## Thioredoxin-like protein YdbP (ydbP) in Bacillus subtilis

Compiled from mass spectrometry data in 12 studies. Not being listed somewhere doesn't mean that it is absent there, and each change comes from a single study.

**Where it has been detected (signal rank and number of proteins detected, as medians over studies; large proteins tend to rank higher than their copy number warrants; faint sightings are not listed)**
- spores and germinating cells: #230 of 1500 (1 study)
- cultured cells: #330 of 1600 (8 studies, middle half 210 to 590)
- pellicle biofilm: #590 of 2500 (1 study)
- spores: #740 of 1500 (2 studies, 360 to 1100)

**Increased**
- 3% ethanol (60 min) vs untreated — Bacillus subtilis PY79 wild-type cells — 2.2× (n=3)
- 3% ethanol (60 min) vs untreated, in stressosome deletion strain — Bacillus subtilis PY79 cells with clean deletion of rsbRA-rsbS and all other stressosome components — 3.6× (n=3)
- 3% ethanol (60 min) vs untreated, in rsbRA/rsbS stop-codon strain — Bacillus subtilis PY79 cells with stop codons in rsbRA and rsbS and deletion of other stressosome components — 2.4× (n=3)
- 30 min at 54 °C vs before heat shock, ymcA deletion — Bacillus subtilis cultures grown in LB medium at 37 °C — 3.2× (n=3)
- 60 min at 54 °C vs before heat shock, ymcA deletion — Bacillus subtilis cultures grown in LB medium at 37 °C — 2.3× (n=3)
- transition phase vs late exponential phase, (p)ppGpp0 ymcA double mutant — Bacillus subtilis 168 cells grown in LB — 1.7× (n=4)

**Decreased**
- ymcA deletion vs wild type, before heat shock — Bacillus subtilis cultures grown in LB medium at 37 °C — 2.1× (n=3)